# Mytilus galloprovincialis MGAL_10B048552 RRM domain-containing protein

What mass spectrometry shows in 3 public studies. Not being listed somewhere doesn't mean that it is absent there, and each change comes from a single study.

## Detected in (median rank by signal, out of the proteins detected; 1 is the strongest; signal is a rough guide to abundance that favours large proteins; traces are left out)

  gill | rank 860 of 3600 (1 study)
  hemocytes | rank 620 of 1100 (1 study)
  oocytes | rank 1800 of 2700 (1 study)